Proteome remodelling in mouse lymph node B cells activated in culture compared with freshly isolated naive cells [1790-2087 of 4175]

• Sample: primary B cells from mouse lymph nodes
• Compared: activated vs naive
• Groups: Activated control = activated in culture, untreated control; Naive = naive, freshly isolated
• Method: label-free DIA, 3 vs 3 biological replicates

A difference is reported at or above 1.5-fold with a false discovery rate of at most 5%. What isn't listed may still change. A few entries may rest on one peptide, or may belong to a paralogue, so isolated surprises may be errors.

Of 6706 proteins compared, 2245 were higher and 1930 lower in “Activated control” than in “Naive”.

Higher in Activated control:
• Ppat — 3.3x, 3/3 agree
• Polr1a — 3.3x, 3/3 agree
• Nfu1 — 3.2x, 3/3 agree
• Yipf3 — 3.2x, 3/3 agree
• Heatr1 — 3.2x, 3/3 agree
• Znf431 — 3.2x, 3/3 agree
• Rpl13 — 3.2x, 3/3 agree
• Rab8b — 3.2x, 3/3 agree
• Vti1a — 3.2x, 3/3 agree
• Poldip2 — 3.2x, 3/3 agree
• Lap3 — 3.2x, 3/3 agree
• Eif2s2 — 3.2x, 3/3 agree
• Ddx50 — 3.2x, 3/3 agree
• H2-Aa — 3.2x, 3/3 agree
• Naa15 — 3.2x, 3/3 agree
• Plbd2 — 3.2x, 3/3 agree
• Rpl14 — 3.2x, 3/3 agree
• Smyd3 — 3.2x, 3/3 agree
• Golgb1 — 3.2x, 3/3 agree
• Gtf2a1 — 3.2x, 3/3 agree
• Selenos — 3.2x, 3/3 agree
• Trip11 — 3.2x, 3/3 agree
• Thg1l — 3.2x, 3/3 agree
• Ipo7 — 3.2x, 3/3 agree
• Rpa3 — 3.2x, 3/3 agree
• Stub1 — 3.2x, 3/3 agree
• Sec61b — 3.2x, 3/3 agree
• Pa2g4 — 3.2x, 3/3 agree
• Cc2d1a — 3.2x, 3/3 agree
• Lsm12 — 3.2x, 3/3 agree
• Rpl38 — 3.2x, 3/3 agree
• Lias — 3.1x, 3/3 agree
• Etv6 — 3.1x, 3/3 agree
• Rps16 — 3.1x, 3/3 agree
• Ccdc91 — 3.1x, 3/3 agree
• Gigyf2 — 3.1x, 3/3 agree
• Wbp4 — 3.1x, 3/3 agree
• Cox5a — 3.1x, 3/3 agree
• Nbn — 3.1x, 3/3 agree
• Lin7c — 3.1x, 3/3 agree
• Atp2a2 — 3.1x, 3/3 agree
• Os9 — 3.1x, 3/3 agree
• G3bp1 — 3.1x, 3/3 agree
• Nudcd3 — 3.1x, 3/3 agree
• Nptn — 3.1x, 3/3 agree
• Thada — 3.1x, 3/3 agree
• Rps21 — 3.1x, 3/3 agree
• Rpl8 — 3.1x, 3/3 agree
• Fbxl15 — 3.1x, 3/3 agree
• Sema4b — 3.1x, 3/3 agree
• Utp4 — 3.1x, 3/3 agree
• Rmnd5a — 3.1x, 3/3 agree
• Rps11 — 3.1x, 3/3 agree
• Mat2a — 3.1x, 3/3 agree
• Tubb2a — 3.1x, 3/3 agree
• Rps18 — 3.1x, 3/3 agree
• Sdad1 — 3.1x, 3/3 agree
• Tnfrsf13c — 3.1x, 3/3 agree
• Rrp9 — 3.1x, 3/3 agree
• Q5XFZ0 – UPF0711 protein C18orf21 homolog — 3.1x, 3/3 agree
• Gid8 — 3.1x, 3/3 agree
• Rpl17 — 3.1x, 3/3 agree
• Ammecr1 — 3.1x, 3/3 agree
• Ip6k1 — 3.1x, 3/3 agree
• Acsl4 — 3.1x, 3/3 agree
• Nme2 — 3.1x, 3/3 agree
• Cnrip1 — 3.1x, 3/3 agree
• Hccs — 3.1x, 3/3 agree
• Nap1l1 — 3.1x, 3/3 agree
• Pals2 — 3.1x, 3/3 agree
• Wdr77 — 3.1x, 3/3 agree
• Dnaaf5 — 3.1x, 3/3 agree
• Naa25 — 3.1x, 3/3 agree
• Trap1 — 3x, 3/3 agree
• Eaf1 — 3x, 3/3 agree
• Rps14 — 3x, 3/3 agree
• Ncl — 3x, 3/3 agree
• Rpl6 — 3x, 3/3 agree
• Bysl — 3x, 3/3 agree
• Nudt5 — 3x, 3/3 agree
• Eif3l — 3x, 3/3 agree
• Mrpl12 — 3x, 3/3 agree
• Mettl2 — 3x, 3/3 agree
• Ftsj1 — 3x, 3/3 agree
• Cinp — 3x, 2/2 agree
• Adam10 — 3x, 3/3 agree
• Eif3h — 3x, 3/3 agree
• Eprs1 — 3x, 3/3 agree
• Ciao2a — 3x, 3/3 agree
• Jpt1 — 3x, 3/3 agree
• Adss2 — 3x, 3/3 agree
• Ppp1r14b — 3x, 3/3 agree
• Taf15 — 3x, 3/3 agree
• Eif2s1 — 3x, 3/3 agree
• Nck2 — 3x, 3/3 agree
• Mthfd1 — 3x, 3/3 agree
• Rpl19 — 3x, 3/3 agree
• Pfkp — 3x, 3/3 agree
• Mrps22 — 3x, 3/3 agree
• Mesd — 3x, 3/3 agree
• Tyw1 — 3x, 3/3 agree
• Tmsb4x — 3x, 3/3 agree
• Exd2 — 3x, 3/3 agree
• Afg3l1 — 3x, 3/3 agree
• Nufip1 — 3x, 3/3 agree
• Tax1bp1 — 3x, 3/3 agree
• Ube2b — 3x, 3/3 agree
• Eif4a2 — 3x, 3/3 agree
• Tmc8 — 3x, 3/3 agree
• Pygo2 — 3x, 3/3 agree
• Tmco6 — 3x, 3/3 agree
• Rasal1 — 3x, 3/3 agree
• Ndufb8 — 3x, 3/3 agree
• Rpl27 — 3x, 3/3 agree
• Eef2 — 3x, 3/3 agree
• Mrpl58 — 3x, 3/3 agree
• Ddx3x — 2.9x, 3/3 agree
• Pus10 — 2.9x, 3/3 agree
• Ppp1r16b — 2.9x, 3/3 agree
• Metap1 — 2.9x, 3/3 agree
• Utp14a — 2.9x, 3/3 agree
• Cdc26 — 2.9x, 3/3 agree
• Znf608 — 2.9x, 3/3 agree
• Dvl2 — 2.9x, 3/3 agree
• Ahsa2 — 2.9x, 3/3 agree
• Als2 — 2.9x, 2/2 agree
• Eif3e — 2.9x, 3/3 agree
• Eif3f — 2.9x, 3/3 agree
• Emc4 — 2.9x, 3/3 agree
• B3galt6 — 2.9x, 3/3 agree
• Nle1 — 2.9x, 3/3 agree
• Naa50 — 2.9x, 3/3 agree
• Cox5b — 2.9x, 3/3 agree
• Lars1 — 2.9x, 3/3 agree
• Rnf220 — 2.9x, 3/3 agree
• Rpl7l1 — 2.9x, 3/3 agree
• Aarsd1 — 2.9x, 3/3 agree
• Marcksl1 — 2.9x, 3/3 agree
• Nop16 — 2.9x, 3/3 agree
• G3bp2 — 2.9x, 3/3 agree
• Nsun2 — 2.9x, 3/3 agree
• Nop14 — 2.9x, 3/3 agree
• Naa16 — 2.9x, 3/3 agree
• Ube2e3 — 2.9x, 3/3 agree
• Tbce — 2.9x, 3/3 agree
• Aldh18a1 — 2.9x, 3/3 agree
• Rpl11 — 2.9x, 3/3 agree
• Nudcd2 — 2.9x, 3/3 agree
• Dync1li2 — 2.9x, 3/3 agree

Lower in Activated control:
• Usp30 — 2.8x, 3/3 agree
• Kmt2a — 2.8x, 3/3 agree
• Pitpnm2 — 2.8x, 3/3 agree
• Acaa2 — 2.8x, 3/3 agree
• Ankrd44 — 2.8x, 3/3 agree
• Pknox1 — 2.8x, 2/2 agree
• Zfp14/Zfp82 — 2.8x, 2/2 agree
• Nmnat3 — 2.8x, 3/3 agree
• Lypla2 — 2.8x, 3/3 agree
• Pax5 — 2.8x, 3/3 agree
• Fam107b — 2.8x, 3/3 agree
• Cfl2 — 2.8x, 3/3 agree
• Picalm — 2.8x, 3/3 agree
• Cybc1 — 2.8x, 3/3 agree
• Traf3ip3 — 2.8x, 3/3 agree
• Flywch1 — 2.8x, 3/3 agree
• Trim24 — 2.8x, 2/2 agree
• Wdr24 — 2.7x, 3/3 agree
• Hide1 — 2.7x, 3/3 agree
• Gpatch11 — 2.7x, 3/3 agree
• Atp5f1e — 2.7x, 3/3 agree
• Znf639 — 2.7x, 3/3 agree
• Vim — 2.7x, 3/3 agree
• Ap5z1 — 2.7x, 3/3 agree
• Amdhd2 — 2.7x, 3/3 agree
• Scly — 2.7x, 3/3 agree
• Gbp6 — 2.7x, 3/3 agree
• Cd180 — 2.7x, 3/3 agree
• Stard3 — 2.7x, 2/2 agree
• Jak3 — 2.7x, 3/3 agree
• Fkbp15 — 2.7x, 3/3 agree
• Mad2l1bp — 2.7x, 3/3 agree
• Sgpp1 — 2.7x, 3/3 agree
• Iba57 — 2.7x, 3/3 agree
• Bcl11a — 2.7x, 3/3 agree
• Coro1b — 2.7x, 3/3 agree
• Nipsnap3b — 2.7x, 3/3 agree
• Txnip — 2.7x, 3/3 agree
• Znf526 — 2.7x, 3/3 agree
• Prkaa1 — 2.7x, 3/3 agree
• Itpkb — 2.7x, 3/3 agree
• Blvrb — 2.7x, 3/3 agree
• Anxa1 — 2.7x, 3/3 agree
• Samhd1 — 2.7x, 3/3 agree
• Hp1bp3 — 2.7x, 3/3 agree
• Kif3b — 2.7x, 3/3 agree
• Gba2 — 2.7x, 3/3 agree
• Adat1 — 2.7x, 3/3 agree
• Runx1 — 2.7x, 3/3 agree
• H6pd — 2.7x, 3/3 agree
• Mical1 — 2.7x, 3/3 agree
• Tbc1d9b — 2.7x, 3/3 agree
• Bcl2 — 2.7x, 2/2 agree
• Cbr1 — 2.7x, 3/3 agree
• Grhpr — 2.7x, 3/3 agree
• Cstb — 2.7x, 3/3 agree
• Klc4 — 2.7x, 3/3 agree
• Ercc4 — 2.7x, 3/3 agree
• Parp10 — 2.6x, 3/3 agree
• Frmd8 — 2.6x, 3/3 agree
• Add1 — 2.6x, 3/3 agree
• Plpp6 — 2.6x, 3/3 agree
• Rp2 — 2.6x, 3/3 agree
• Fbxo7 — 2.6x, 3/3 agree
• Card11 — 2.6x, 3/3 agree
• Dpp4 — 2.6x, 3/3 agree
• Znf592 — 2.6x, 3/3 agree
• P06330 – Ig heavy chain V region AC38 205.12 — 2.6x, 3/3 agree
• Fbxo45 — 2.6x, 2/2 agree
• Ptpn7 — 2.6x, 3/3 agree
• Cryl1 — 2.6x, 3/3 agree
• Pan2 — 2.6x, 3/3 agree
• Rreb1 — 2.6x, 3/3 agree
• Cmtm7 — 2.6x, 3/3 agree
• Cenpa — 2.6x, 3/3 agree
• Setx — 2.6x, 3/3 agree
• Srek1 — 2.6x, 3/3 agree
• Lactb — 2.6x, 3/3 agree
• Xpc — 2.6x, 3/3 agree
• Prcp — 2.6x, 3/3 agree
• Hint2 — 2.6x, 3/3 agree
• Inpp5f — 2.6x, 3/3 agree
• Sts — 2.6x, 3/3 agree
• Znf276 — 2.6x, 3/3 agree
• Armt1 — 2.6x, 3/3 agree
• Pik3cd — 2.6x, 3/3 agree
• P04945 – Ig kappa chain V-VI region NQ2-6.1 — 2.6x, 3/3 agree
• Idh1 — 2.6x, 3/3 agree
• Dnm3 — 2.6x, 3/3 agree
• Dnajc14 — 2.6x, 2/2 agree
• Naxd — 2.6x, 3/3 agree
• Akr1b10 — 2.6x, 3/3 agree
• Znf787 — 2.6x, 3/3 agree
• Spn — 2.6x, 3/3 agree
• Rb1cc1 — 2.6x, 3/3 agree
• Pgm2l1 — 2.6x, 3/3 agree
• Acap2 — 2.6x, 3/3 agree
• Rac2 — 2.6x, 3/3 agree
• Pot1 — 2.6x, 3/3 agree
• Rapgef6 — 2.6x, 3/3 agree
• Znf512 — 2.6x, 3/3 agree
• Crtc3 — 2.6x, 3/3 agree
• Cmtr1 — 2.6x, 3/3 agree
• Nipsnap1 — 2.6x, 3/3 agree
• Cyp4f3 — 2.6x, 3/3 agree
• Sp4 — 2.6x, 3/3 agree
• Syne3 — 2.6x, 3/3 agree
• Q80X32 – UPF0461 protein C5orf24 homolog — 2.6x, 3/3 agree
• Ptbp3 — 2.6x, 3/3 agree
• Vasp — 2.6x, 3/3 agree
• Pcbp3 — 2.6x, 3/3 agree
• Usb1 — 2.6x, 3/3 agree
• Grk2 — 2.6x, 3/3 agree
• Pygm — 2.6x, 3/3 agree
• Stag2 — 2.5x, 3/3 agree
• Def6 — 2.5x, 3/3 agree
• Ints15 — 2.5x, 3/3 agree
• Nop10 — 2.5x, 3/3 agree
• Grk6 — 2.5x, 3/3 agree
• Limd2 — 2.5x, 3/3 agree
• Parp1 — 2.5x, 3/3 agree
• Acsf2 — 2.5x, 3/3 agree
• Nucks1 — 2.5x, 3/3 agree
• Zdbf2 — 2.5x, 2/2 agree
• Sinhcaf — 2.5x, 3/3 agree
• Gabpb2 — 2.5x, 3/3 agree
• Ostf1 — 2.5x, 3/3 agree
• Cd2 — 2.5x, 3/3 agree
• Zcrb1 — 2.5x, 3/3 agree
• Afg1l — 2.5x, 3/3 agree
• Ulk3 — 2.5x, 3/3 agree
• Stat2 — 2.5x, 3/3 agree
• H2bc7 — 2.5x, 3/3 agree
• Cpne1 — 2.5x, 3/3 agree
• Atp1b1 — 2.5x, 3/3 agree
• Fibp — 2.5x, 3/3 agree
• Borcs6 — 2.5x, 3/3 agree
• Gatd3 — 2.5x, 3/3 agree
• Slc25a11 — 2.5x, 3/3 agree
• Nsd3 — 2.5x, 3/3 agree
• Glrx — 2.5x, 3/3 agree
• Mrtfa — 2.5x, 3/3 agree
• Wdr37 — 2.5x, 3/3 agree
• Mtss1 — 2.5x, 3/3 agree
• Arhgap25 — 2.5x, 3/3 agree
• Nfic — 2.5x, 3/3 agree
• Ctc1 — 2.5x, 3/3 agree
• Gm12250 — 2.5x, 3/3 agree
• Cmas — 2.5x, 3/3 agree